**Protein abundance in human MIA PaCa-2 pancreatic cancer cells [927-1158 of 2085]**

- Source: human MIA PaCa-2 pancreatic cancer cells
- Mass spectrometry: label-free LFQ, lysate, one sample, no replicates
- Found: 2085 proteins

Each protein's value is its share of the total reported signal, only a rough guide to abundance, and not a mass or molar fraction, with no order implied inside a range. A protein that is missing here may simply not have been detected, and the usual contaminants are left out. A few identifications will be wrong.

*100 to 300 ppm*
- ABHD14B, Putative protein-lysine deacylase ABHD14B
- ACIN1, Apoptotic chromatin condensation inducer in the nucleus
- AIMP1, Aminoacyl tRNA synthase complex-interacting multifunctional protein 1
- AIMP2, Aminoacyl tRNA synthase complex-interacting multifunctional protein 2
- ATXN10, Ataxin-10
- CHMP4B/CHMP4BP1, Charged multivesicular body protein 4b
- CRKL, Crk-like protein
- CTSH, Pro-cathepsin H
- CYC1, Cytochrome c1, heme protein, mitochondrial
- DAZAP1, DAZ-associated protein 1
- DCTN1, Dynactin subunit 1
- DDX6, Probable ATP-dependent RNA helicase DDX6
- DKC1, H/ACA ribonucleoprotein complex subunit DKC1
- DNAJC7, DnaJ homolog subfamily C member 7
- DYNLRB1/DYNLRB2, Dynein light chain roadblock-type 1
- EDF1, Endothelial differentiation-related factor 1
- EIF3J, Eukaryotic translation initiation factor 3 subunit J
- ERO1A/ERO1B, ERO1-like protein alpha
- FAM120A/FAM120A2P, Constitutive coactivator of PPAR-gamma-like protein 1
- GRSF1, G-rich sequence factor 1
- IARS2, Isoleucine--tRNA ligase, mitochondrial
- IPO9, Importin-9
- LIMCH1, LIM and calponin homology domains-containing protein 1
- MYL1/MYL3, Myosin light chain 1/3, skeletal muscle isoform
- NAA15/NAA16, N-alpha-acetyltransferase 15, NatA auxiliary subunit
- NMT1, Glycylpeptide N-tetradecanoyltransferase 1
- NUP155, Nuclear pore complex protein Nup155
- OPA1, Dynamin-like GTPase OPA1, mitochondrial
- OXCT1/OXCT2, Succinyl-CoA:3-ketoacid coenzyme A transferase 1, mitochondrial
- PABPN1/BCL2L2/PABPN1L, Polyadenylate-binding protein 2
- PDLIM5, PDZ and LIM domain protein 5
- PDLIM7, PDZ and LIM domain protein 7
- PRMT5, Protein arginine N-methyltransferase 5
- S100A13, Protein S100-A13
- S100A16, Protein S100-A16
- SARS1, Serine--tRNA ligase, cytoplasmic
- SEC13, Protein SEC13 homolog
- SFXN1, Sideroflexin-1
- SLC7A5/SLC7A7/SLC7A6, Large neutral amino acids transporter small subunit 1
- SNX12, Sorting nexin-12
- SNX3, Sorting nexin-3
- SRM, Spermidine synthase
- SUCLG1, Succinate--CoA ligase [ADP/GDP-forming] subunit alpha, mitochondrial
- SUCLG2, Succinate--CoA ligase [GDP-forming] subunit beta, mitochondrial
- SWAP70, Switch-associated protein 70
- TAF15, TATA-binding protein-associated factor 2N
- TAX1BP3, Tax1-binding protein 3
- TMED10, Transmembrane emp24 domain-containing protein 10
- TXNL1, Thioredoxin-like protein 1
- UBE2D3/UBE2D2, Ubiquitin-conjugating enzyme E2 D3
- UCHL3, Ubiquitin carboxyl-terminal hydrolase isozyme L3
- UQCRH/UQCRHL, Cytochrome b-c1 complex subunit 6, mitochondrial
- XPOT, Exportin-T
- YBX3, Y-box-binding protein 3

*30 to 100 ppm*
- ABHD10, Palmitoyl-protein thioesterase ABHD10, mitochondrial
- ACAD9, Complex I assembly factor ACAD9, mitochondrial
- ACO2, Aconitate hydratase, mitochondrial
- ACP1, Low molecular weight phosphotyrosine protein phosphatase
- ACTL6A/ACTL6B, Actin-like protein 6A
- ADRM1, Proteasomal ubiquitin receptor ADRM1
- ADSS2, Adenylosuccinate synthetase isozyme 2
- AIP, AH receptor-interacting protein
- AKR1A1, Aldo-keto reductase family 1 member A1
- AMOTL2, Angiomotin-like protein 2
- ANLN, Anillin
- AP2M1, AP-2 complex subunit mu
- ARHGAP18, Rho GTPase-activating protein 18
- ATOX1, Copper transport protein ATOX1
- ATP5PF, ATP synthase peripheral stalk subunit F6, mitochondrial
- ATP6V1C1, V-type proton ATPase subunit C 1
- ATXN2L, Ataxin-2-like protein
- BCCIP, BRCA2 and CDKN1A-interacting protein
- BCLAF1, Bcl-2-associated transcription factor 1
- CARS1, Cysteine--tRNA ligase, cytoplasmic
- CCDC9B, Coiled-coil domain-containing protein 9B
- CD55, Complement decay-accelerating factor
- CFL2, Cofilin-2
- CHCHD2/CHCHD2P9, Coiled-coil-helix-coiled-coil-helix domain-containing protein 2
- CHCHD3, MICOS complex subunit MIC19
- CIAPIN1, Anamorsin
- CIRBP, Cold-inducible RNA-binding protein
- CKAP4, Cytoskeleton-associated protein 4
- CKAP5, Cytoskeleton-associated protein 5
- CNN3, Calponin-3
- CNPY2, Protein canopy homolog 2
- COMT, Catechol O-methyltransferase
- COPS4, COP9 signalosome complex subunit 4
- COX7A2, Cytochrome c oxidase subunit 7A2, mitochondrial
- CPNE1, Copine-1
- CPSF7, Cleavage and polyadenylation specificity factor subunit 7
- CRIP2, Cysteine-rich protein 2
- CSNK2B, Casein kinase II subunit beta
- CSTF2/CSTF2T, Cleavage stimulation factor subunit 2
- CUL4B, Cullin-4B
- CUTA, Protein CutA
- CYFIP1/CYFIP2, Cytoplasmic FMR1-interacting protein 1
- DCTPP1, dCTP pyrophosphatase 1
- DDOST, Dolichyl-diphosphooligosaccharide--protein glycosyltransferase 48 kDa subunit
- DDX19A/DDX19B/DDX25, ATP-dependent RNA helicase DDX19A
- DDX23, Probable ATP-dependent RNA helicase DDX23
- DNAJB1, DnaJ homolog subfamily B member 1
- DNM2/DNM3, Dynamin-2
- DPY30, Protein dpy-30 homolog
- DRG1, Developmentally-regulated GTP-binding protein 1
- ECPAS, Proteasome adapter and scaffold protein ECM29
- EEF1E1, Eukaryotic translation elongation factor 1 epsilon-1
- EIF2A, Eukaryotic translation initiation factor 2A
- EIF3K, Eukaryotic translation initiation factor 3 subunit K
- EIF3M, Eukaryotic translation initiation factor 3 subunit M
- EPS8L2, Epidermal growth factor receptor kinase substrate 8-like protein 2
- F3, Tissue factor
- FARSA, Phenylalanine--tRNA ligase alpha subunit
- FDPS, Farnesyl pyrophosphate synthase
- FHL2, Four and a half LIM domains protein 2
- G3BP2, Ras GTPase-activating protein-binding protein 2
- GBE1, 1,4-alpha-glucan-branching enzyme
- GFM1, Elongation factor G, mitochondrial
- GLRX, Glutaredoxin-1
- GNAS, Guanine nucleotide-binding protein G(s) subunit alpha isoforms short
- GNL3, Guanine nucleotide-binding protein-like 3
- GORASP2, Golgi reassembly-stacking protein 2
- GPRC5A, Retinoic acid-induced protein 3
- HCFC1/HCFC2, Host cell factor 1
- HDAC1, Histone deacetylase 1
- HK2/HK3, Hexokinase-2
- IDH2, Isocitrate dehydrogenase [NADP], mitochondrial
- IPO4, Importin-4
- ITGA3, Integrin alpha-3
- JPT1, Jupiter microtubule associated homolog 1
- LAMP2, Lysosome-associated membrane glycoprotein 2
- LGALS3BP, Galectin-3-binding protein
- LMAN2, Vesicular integral-membrane protein VIP36
- MACROH2A1, Core histone macro-H2A.1
- MAT2B, Methionine adenosyltransferase 2 subunit beta
- MBNL1, Muscleblind-like protein 1
- METAP1, Methionine aminopeptidase 1
- MTHFD2, Bifunctional methylenetetrahydrofolate dehydrogenase/cyclohydrolase, mitochondrial
- MYO1B/MYO1A, Unconventional myosin-Ib
- NCAPD2, Condensin complex subunit 1
- NCAPG, Condensin complex subunit 3
- NCBP1, Nuclear cap-binding protein subunit 1
- NCEH1, Neutral cholesterol ester hydrolase 1
- NDUFA4, Cytochrome c oxidase subunit NDUFA4
- NDUFS3, NADH dehydrogenase [ubiquinone] iron-sulfur protein 3, mitochondrial
- NEDD8, Ubiquitin-like protein NEDD8
- NHERF1, Na(+)/H(+) exchange regulatory cofactor NHE-RF1
- NME1, Nucleoside diphosphate kinase A
- NNT, NAD(P) transhydrogenase, mitochondrial
- NOP2, 28S rRNA (cytosine(4447)-C(5))-methyltransferase
- NUDCD2, NudC domain-containing protein 2
- PAFAH1B3, Platelet-activating factor acetylhydrolase IB subunit alpha1
- PCK2/PCK1, Phosphoenolpyruvate carboxykinase [GTP], mitochondrial
- PDAP1, 28 kDa heat- and acid-stable phosphoprotein
- PEA15, Astrocytic phosphoprotein PEA-15
- PFDN2, Prefoldin subunit 2
- PFDN6, Prefoldin subunit 6
- PHF5A, PHD finger-like domain-containing protein 5A
- PICALM/SNAP91, Phosphatidylinositol-binding clathrin assembly protein
- PITRM1, Presequence protease, mitochondrial
- PMPCB, Mitochondrial-processing peptidase subunit beta
- PNP, Purine nucleoside phosphorylase
- PPIF, Peptidyl-prolyl cis-trans isomerase F, mitochondrial
- PPIH, Peptidyl-prolyl cis-trans isomerase H
- PPP1CC, Serine/threonine-protein phosphatase PP1-gamma catalytic subunit
- PPP1R14B/LIMK2, Protein phosphatase 1 regulatory subunit 14B
- PPP3CA/PPP3CB/PPP3CC, Protein phosphatase 3 catalytic subunit alpha
- PRKAR1A, cAMP-dependent protein kinase type I-alpha regulatory subunit
- PRPF4, U4/U6 small nuclear ribonucleoprotein Prp4
- PRPF40A, Pre-mRNA-processing factor 40 homolog A
- PRPS2, Ribose-phosphate pyrophosphokinase 2
- PSMF1, Proteasome inhibitor PI31 subunit
- PSPC1, Paraspeckle component 1
- PTMS, Parathymosin
- PTPA, Serine/threonine-protein phosphatase 2A activator
- PYGL, Glycogen phosphorylase, liver form
- RANBP2/RGPD3/RGPD4/…, E3 SUMO-protein ligase RanBP2
- RBBP7, Histone-binding protein RBBP7
- RCN2, Reticulocalbin-2
- RPL38, Large ribosomal subunit protein eL38
- RPN2, Dolichyl-diphosphooligosaccharide--protein glycosyltransferase subunit 2
- RPRD1B, Regulation of nuclear pre-mRNA domain-containing protein 1B
- RRBP1, Ribosome-binding protein 1
- RRS1, Ribosome biogenesis regulatory protein homolog
- RSU1, Ras suppressor protein 1
- SCP2, Sterol carrier protein 2
- SEC23A, Protein transport protein Sec23A
- SF3B4, Splicing factor 3B subunit 4
- SF3B5, Splicing factor 3B subunit 5
- SLC25A11, Mitochondrial 2-oxoglutarate/malate carrier protein
- SLC25A24, Mitochondrial adenyl nucleotide antiporter SLC25A24
- SLC2A1, Solute carrier family 2, facilitated glucose transporter member 1
- SMAP, Small acidic protein
- SMCHD1, Structural maintenance of chromosomes flexible hinge domain-containing protein 1
- SNRNP40, U5 small nuclear ribonucleoprotein 40 kDa protein
- SNRPA, U1 small nuclear ribonucleoprotein A
- SNRPB2, U2 small nuclear ribonucleoprotein B''
- SNRPC, U1 small nuclear ribonucleoprotein C
- SNW1, SNW domain-containing protein 1
- SNX1, Sorting nexin-1
- SNX2, Sorting nexin-2
- SORD, Sorbitol dehydrogenase
- SPR, Sepiapterin reductase
- SQSTM1, Sequestosome-1
- SRP68, Signal recognition particle subunit SRP68
- SRSF9, Serine/arginine-rich splicing factor 9
- STAT3, Signal transducer and activator of transcription 3
- STAU1, Double-stranded RNA-binding protein Staufen homolog 1
- SUCLA2, Succinate--CoA ligase [ADP-forming] subunit beta, mitochondrial
- TBCB, Tubulin-folding cofactor B
- TFAM, Transcription factor A, mitochondrial
- THOP1, Thimet oligopeptidase
- TIMM50, Mitochondrial import inner membrane translocase subunit TIM50
- TMED9, Transmembrane emp24 domain-containing protein 9
- TNKS1BP1, 182 kDa tankyrase-1-binding protein
- TOMM22, Mitochondrial import receptor subunit TOM22 homolog
- TOMM40, Mitochondrial import receptor subunit TOM40 homolog
- TP53, Cellular tumor antigen p53
- TPM1, Tropomyosin alpha-1 chain
- TSFM, Elongation factor Ts, mitochondrial
- TSN, Translin
- TWF1, Twinfilin-1
- TWF2/TLR9, Twinfilin-2
- UBE2M, NEDD8-conjugating enzyme Ubc12
- UCHL5, Ubiquitin carboxyl-terminal hydrolase isozyme L5
- UFM1, Ubiquitin-fold modifier 1
- UGGT1, UDP-glucose:glycoprotein glucosyltransferase 1
- UQCRB, Cytochrome b-c1 complex subunit 7
- VAMP3, Vesicle-associated membrane protein 3
- VDAC3, Non-selective voltage-gated ion channel VDAC3
- XPNPEP1, Xaa-Pro aminopeptidase 1
- YTHDF3, YTH domain-containing family protein 3
- ZNF207, BUB3-interacting and GLEBS motif-containing protein ZNF207